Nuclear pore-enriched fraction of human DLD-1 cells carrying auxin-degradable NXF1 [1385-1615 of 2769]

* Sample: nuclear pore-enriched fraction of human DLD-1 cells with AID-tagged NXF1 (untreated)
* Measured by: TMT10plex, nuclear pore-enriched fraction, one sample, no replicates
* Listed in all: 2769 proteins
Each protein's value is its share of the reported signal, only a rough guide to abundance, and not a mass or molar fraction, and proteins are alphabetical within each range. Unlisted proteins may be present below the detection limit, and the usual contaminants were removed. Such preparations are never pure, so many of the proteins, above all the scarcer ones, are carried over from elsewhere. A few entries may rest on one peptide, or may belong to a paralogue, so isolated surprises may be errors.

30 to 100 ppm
AAK1 (AP2-associated protein kinase 1) [Q2M2I8]; ABCC4 (ATP-binding cassette sub-family C member 4) [O15439]; ABI2 (Abl interactor 2) [Q9NYB9]; ACAA2 (3-ketoacyl-CoA thiolase, mitochondrial) [P42765]; ACTBL2 (Beta-actin-like protein 2) [Q562R1]; ACTG2 (Actin, gamma-enteric smooth muscle) [P63267]; ACTN1 (Alpha-actinin-1) [P12814]; ACTR1A (Alpha-centractin) [P61163]; ACTR6 (Actin-related protein 6) [Q9GZN1]; ACTR8 (Actin-related protein 8) [Q9H981]; AFAP1 (Actin filament-associated protein 1) [Q8N556]; AFF1 (AF4/FMR2 family member 1) [P51825]; AGFG1 (Arf-GAP domain and FG repeat-containing protein 1) [P52594]; AGO2 (Protein argonaute-2) [Q9UKV8]; AGR2 (Anterior gradient protein 2 homolog) [O95994]; AGRN (Agrin) [O00468].
AP3M1 (AP-3 complex subunit mu-1) [Q9Y2T2]; ARHGEF7 (Rho guanine nucleotide exchange factor 7) [Q14155]; ARL6IP4 (ADP-ribosylation factor-like protein 6-interacting protein 4) [Q66PJ3]; ARPC3 (Actin-related protein 2/3 complex subunit 3) [O15145]; ASAP1 (Arf-GAP with SH3 domain, ANK repeat and PH domain-containing protein 1) [Q9ULH1]; ATP2A2 (Sarcoplasmic/endoplasmic reticulum calcium ATPase 2) [P16615]; ATP5F1B (ATP synthase F(1) complex subunit beta, mitochondrial) [P06576]; AURKA (Aurora kinase A) [O14965]; AURKB (Aurora kinase B) [Q96GD4]; BABAM1 (BRISC and BRCA1-A complex member 1) [Q9NWV8]; BCL7C (B-cell CLL/lymphoma 7 protein family member C) [Q8WUZ0]; BRIX1 (Ribosome biogenesis protein BRX1 homolog) [Q8TDN6]; BUD23 (18S rRNA (guanine-N(7))-methyltransferase) [O43709]; BUD31 (Protein BUD31 homolog) [P41223]; C19orf47 (Uncharacterized protein C19orf47) [Q8N9M1]; C1orf226 (Uncharacterized protein C1orf226) [A1L170].
CALD1 (Caldesmon) [Q05682]; CAMSAP2 (Calmodulin-regulated spectrin-associated protein 2) [Q08AD1]; CBFB (Core-binding factor subunit beta) [Q13951]; CBLL1 (E3 ubiquitin-protein ligase Hakai) [Q75N03]; CCNB1 (G2/mitotic-specific cyclin-B1) [P14635]; CCT3 (T-complex protein 1 subunit gamma) [P49368]; CCT7 (T-complex protein 1 subunit eta) [Q99832]; CDC20 (Cell division cycle protein 20 homolog) [Q12834]; CDCA8 (Borealin) [Q53HL2]; CDK2AP1 (Cyclin-dependent kinase 2-associated protein 1) [O14519]; CDK9 (Cyclin-dependent kinase 9) [P50750]; CDYL (Chromodomain Y-like protein) [Q9Y232]; CEP135 (Centrosomal protein of 135 kDa) [Q66GS9]; CEP57 (Centrosomal protein of 57 kDa) [Q86XR8]; CHID1 (Chitinase domain-containing protein 1) [Q9BWS9]; CLTB (Clathrin light chain B) [P09497].
CLU (Clusterin) [P10909]; CMSS1 (Protein CMSS1) [Q9BQ75]; CNNM3 (Metal transporter CNNM3) [Q8NE01]; COPB2 (Coatomer subunit beta') [P35606]; CPVL (Probable serine carboxypeptidase CPVL) [Q9H3G5]; CRIPT (Cysteine-rich PDZ-binding protein) [Q9P021]; DAG1 (Dystroglycan 1) [Q14118]; DAPK3 (Death-associated protein kinase 3) [O43293]; DARS2 (Aspartate--tRNA ligase, mitochondrial) [Q6PI48]; DHX30 (ATP-dependent RNA helicase DHX30) [Q7L2E3]; DHX37 (Probable ATP-dependent RNA helicase DHX37) [Q8IY37]; DHX38 (Pre-mRNA-splicing factor ATP-dependent RNA helicase PRP16) [Q92620]; DNAJB6 (DnaJ homolog subfamily B member 6) [O75190]; DNTTIP1 (Deoxynucleotidyltransferase terminal-interacting protein 1) [Q9H147]; DYRK1A (Dual specificity tyrosine-phosphorylation-regulated kinase 1A) [Q13627]; ECT2 (Protein ECT2) [Q9H8V3].
EIF3D (Eukaryotic translation initiation factor 3 subunit D) [O15371]; EIF3I (Eukaryotic translation initiation factor 3 subunit I) [Q13347]; EIF4A1 (Eukaryotic initiation factor 4A-I) [P60842]; ELL (RNA polymerase II elongation factor ELL) [P55199]; ENO1 (Alpha-enolase) [P06733]; EPS15L1 (Epidermal growth factor receptor substrate 15-like 1) [Q9UBC2]; EPS8L3 (Epidermal growth factor receptor kinase substrate 8-like protein 3) [Q8TE67]; ERBIN (Erbin) [Q96RT1]; ERH (Enhancer of rudimentary homolog) [P84090]; EXOSC5 (Exosome complex component RRP46) [Q9NQT4]; EXOSC6 (Exosome complex component MTR3) [Q5RKV6]; FAM83D (Protein FAM83D) [Q9H4H8]; FAM83F (Protein FAM83F) [Q8NEG4]; FAM98B (Protein FAM98B) [Q52LJ0]; FNDC3B (Fibronectin type III domain-containing protein 3B) [Q53EP0]; FOSL2 (Fos-related antigen 2) [P15408].
FOXK2 (Forkhead box protein K2) [Q01167]; G3BP1 (Ras GTPase-activating protein-binding protein 1) [Q13283]; G3BP2 (Ras GTPase-activating protein-binding protein 2) [Q9UN86]; GART (Trifunctional purine biosynthetic protein adenosine-3) [P22102]; GEMIN5 (Gem-associated protein 5) [Q8TEQ6]; GIPC1 (PDZ domain-containing protein GIPC1) [O14908]; GPC1 (Glypican-1) [P35052]; GPC4 (Glypican-4) [O75487]; H1-2 (Histone H1.2) [P16403]; HADHB (Trifunctional enzyme subunit beta, mitochondrial) [P55084]; HCFC2 (Host cell factor 2) [Q9Y5Z7]; HDGFL2 (Hepatoma-derived growth factor-related protein 2) [Q7Z4V5]; HDGFL3 (Hepatoma-derived growth factor-related protein 3) [Q9Y3E1]; HIRIP3 (HIRA-interacting protein 3) [Q9BW71]; HMGXB4 (HMG domain-containing protein 4) [Q9UGU5]; HNRNPH1 (Heterogeneous nuclear ribonucleoprotein H) [P31943].
HSPE1 (10 kDa heat shock protein, mitochondrial) [P61604]; HSPH1 (Heat shock protein 105 kDa) [Q92598]; ICAM1 (Intercellular adhesion molecule 1) [P05362]; ITPR2 (Inositol 1,4,5-trisphosphate-gated calcium channel ITPR2) [Q14571]; JADE1 (Protein Jade-1) [Q6IE81]; KAT2B (Histone acetyltransferase KAT2B) [Q92831]; KLC2 (Kinesin light chain 2) [Q9H0B6]; KLF5 (Krueppel-like factor 5) [Q13887]; KRIT1 (Krev interaction trapped protein 1) [O00522]; LAMA3 (Laminin subunit alpha-3) [Q16787]; LAMA5 (Laminin subunit alpha-5) [O15230]; LAMB1 (Laminin subunit beta-1) [P07942]; LAMC2 (Laminin subunit gamma-2) [Q13753]; LARP7 (La-related protein 7) [Q4G0J3]; LDHB (L-lactate dehydrogenase B chain) [P07195]; LIN9 (Protein lin-9 homolog) [Q5TKA1].
LRCH4 (Leucine-rich repeat and calponin homology domain-containing protein 4) [O75427]; LRIF1 (Ligand-dependent nuclear receptor-interacting factor 1) [Q5T3J3]; MAGT1 (Dolichyl-diphosphooligosaccharide--protein glycosyltransferase subunit MAGT1) [Q9H0U3]; MAPT (Microtubule-associated protein tau) [P10636]; MBD3 (Methyl-CpG-binding domain protein 3) [O95983]; MED24 (Mediator of RNA polymerase II transcription subunit 24) [O75448]; MED26 (Mediator of RNA polymerase II transcription subunit 26) [O95402]; MIS18BP1 (Mis18-binding protein 1) [Q6P0N0]; MLLT10 (Protein AF-10) [P55197]; MORC4 (MORC family CW-type zinc finger protein 4) [Q8TE76]; MOV10 (Helicase MOV-10) [Q9HCE1]; MRRF (Ribosome-recycling factor, mitochondrial) [Q96E11]; MSL1 (Male-specific lethal 1 homolog) [Q68DK7]; MTF2 (Metal-response element-binding transcription factor 2) [Q9Y483]; MUC5AC (Mucin-5AC) [P98088]; MVP (Major vault protein) [Q14764].
NCAPG (Condensin complex subunit 3) [Q9BPX3]; NCOA6 (Nuclear receptor coactivator 6) [Q14686]; NF2 (Merlin) [P35240]; NFX1 (Transcriptional repressor NF-X1) [Q12986]; NGDN (Neuroguidin) [Q8NEJ9]; NHERF1 (Na(+)/H(+) exchange regulatory cofactor NHE-RF1) [O14745]; NIFK (MKI67 FHA domain-interacting nucleolar phosphoprotein) [Q9BYG3]; NKTR (NK-tumor recognition protein) [P30414]; NSMCE3 (Non-structural maintenance of chromosomes element 3 homolog) [Q96MG7]; PAK1IP1 (p21-activated protein kinase-interacting protein 1) [Q9NWT1]; PARD6B (Partitioning defective 6 homolog beta) [Q9BYG5]; PBX2 (Pre-B-cell leukemia transcription factor 2) [P40425]; PDE4DIP (Myomegalin) [Q5VU43]; PDIA3 (Protein disulfide-isomerase A3) [P30101]; PFN1 (Profilin-1) [P07737]; PGK1 (Phosphoglycerate kinase 1) [P00558].
PHF10 (PHD finger protein 10) [Q8WUB8]; PHF12 (PHD finger protein 12) [Q96QT6]; PLBD1 (Phospholipase B-like 1) [Q6P4A8]; PLOD3 (Multifunctional procollagen lysine hydroxylase and glycosyltransferase LH3) [O60568]; PNISR (Arginine/serine-rich protein PNISR) [Q8TF01]; POC1A (POC1 centriolar protein homolog A) [Q8NBT0]; POLD3 (DNA polymerase delta subunit 3) [Q15054]; POLE3 (DNA polymerase epsilon subunit 3) [Q9NRF9]; POLR2F (DNA-directed RNA polymerases I, II, and III subunit RPABC2) [P61218]; PPIE (Peptidyl-prolyl cis-trans isomerase E) [Q9UNP9]; PPIP5K2 (Inositol hexakisphosphate and diphosphoinositol-pentakisphosphate kinase 2) [O43314]; PRKCI (Protein kinase C iota type) [P41743]; PRKRIP1 (PRKR-interacting protein 1) [Q9H875]; PRNP (Major prion protein) [P04156]; PSMD1 (26S proteasome non-ATPase regulatory subunit 1) [Q99460]; PTPRG (Receptor-type tyrosine-protein phosphatase gamma) [P23470].
PYCR2 (Pyrroline-5-carboxylate reductase 2) [Q96C36]; RALGAPA1 (Ral GTPase-activating protein subunit alpha-1) [Q6GYQ0]; RBM10 (RNA-binding protein 10) [P98175]; RBM3 (RNA-binding protein 3) [P98179]; RBMX2 (RNA-binding motif protein, X-linked 2) [Q9Y388]; RFC5 (Replication factor C subunit 5) [P40937]; RIOX2 (Ribosomal oxygenase 2) [Q8IUF8]; RPL12 (Large ribosomal subunit protein uL11) [P30050]; RPL7 (Large ribosomal subunit protein uL30) [P18124]; RPS10 (Small ribosomal subunit protein eS10) [P46783]; RPS12 (Small ribosomal subunit protein eS12) [P25398]; RPS14 (Small ribosomal subunit protein uS11) [P62263]; RPS15 (Small ribosomal subunit protein uS19) [P62841]; RPS18 (Small ribosomal subunit protein uS13) [P62269]; RPS20 (Small ribosomal subunit protein uS10) [P60866]; RPS7 (Small ribosomal subunit protein eS7) [P62081].
RUNX1 (Runt-related transcription factor 1) [Q01196]; S100A10 (Protein S100-A10) [P60903]; SEC23B (Protein transport protein Sec23B) [Q15437]; SET (Protein SET) [Q01105]; SETD2 (Histone-lysine N-methyltransferase SETD2) [Q9BYW2]; SFMBT1 (Scm-like with four MBT domains protein 1) [Q9UHJ3]; SGF29 (SAGA-associated factor 29) [Q96ES7]; SGPL1 (Sphingosine-1-phosphate lyase 1) [O95470]; SHOC2 (Leucine-rich repeat protein SHOC-2) [Q9UQ13]; SHTN1 (Shootin-1) [A0MZ66]; SIRT6 (NAD-dependent protein deacylase sirtuin-6) [Q8N6T7]; SLC16A1 (Monocarboxylate transporter 1) [P53985]; SLC3A2 (Amino acid transporter heavy chain SLC3A2) [P08195]; SLU7 (Pre-mRNA-splicing factor SLU7) [O95391]; SNRPD2 (Small nuclear ribonucleoprotein Sm D2) [P62316]; SNRPF (Small nuclear ribonucleoprotein F) [P62306].
SNTB2 (Beta-2-syntrophin) [Q13425]; SNU13 (NHP2-like protein 1) [P55769]; SQSTM1 (Sequestosome-1) [Q13501]; SRGAP1 (SLIT-ROBO Rho GTPase-activating protein 1) [Q7Z6B7]; SRSF2 (Serine/arginine-rich splicing factor 2) [Q01130]; SS18 (Protein SSXT) [Q15532]; SSB (Lupus La protein) [P05455]; STIP1 (Stress-induced-phosphoprotein 1) [P31948]; STT3B (Dolichyl-diphosphooligosaccharide--protein glycosyltransferase subunit STT3B) [Q8TCJ2]; SUPT20H (Transcription factor SPT20 homolog) [Q8NEM7]; TAF5L (TAF5-like RNA polymerase II p300/CBP-associated factor-associated factor 65 kDa subunit 5L) [O75529]; TAF7 (Transcription initiation factor TFIID subunit 7) [Q15545]; TAF9B (Transcription initiation factor TFIID subunit 9B) [Q9HBM6]; TCP1 (T-complex protein 1 subunit alpha) [P17987]; THBS1 (Thrombospondin-1) [P07996]; TLN1 (Talin-1) [Q9Y490].
TNRC18 (Trinucleotide repeat-containing gene 18 protein) [O15417]; TNS3 (Tensin-3) [Q68CZ2]; TNS4 (Tensin-4) [Q8IZW8]; TOP3A (DNA topoisomerase 3-alpha) [Q13472]; TP53BP2 (Apoptosis-stimulating of p53 protein 2) [Q13625]; TPRN (Taperin) [Q4KMQ1]; TRA2A (Transformer-2 protein homolog alpha) [Q13595]; TRMT61A (tRNA (adenine(58)-N(1))-methyltransferase catalytic subunit TRMT61A) [Q96FX7]; TUBB3 (Tubulin beta-3 chain) [Q13509]; TUFM (Elongation factor Tu, mitochondrial) [P49411]; UCHL5 (Ubiquitin carboxyl-terminal hydrolase isozyme L5) [Q9Y5K5]; WDR12 (Ribosome biogenesis protein WDR12) [Q9GZL7]; WDR59 (GATOR2 complex protein WDR59) [Q6PJI9]; WDR6 (tRNA (34-2'-O)-methyltransferase regulator WDR6) [Q9NNW5]; WWP2 (NEDD4-like E3 ubiquitin-protein ligase WWP2) [O00308]; YTHDF1 (YTH domain-containing family protein 1) [Q9BYJ9].
ZBTB14 (Zinc finger and BTB domain-containing protein 14) [O43829]; ZBTB33 (Transcriptional regulator Kaiso) [Q86T24]; ZBTB7A (Zinc finger and BTB domain-containing protein 7A) [O95365]; ZHX1 (Zinc fingers and homeoboxes protein 1) [Q9UKY1]; ZNF106 (Zinc finger protein 106) [Q9H2Y7]; ZNF148 (Zinc finger protein 148) [Q9UQR1]; ZNF644 (Zinc finger protein 644) [Q9H582].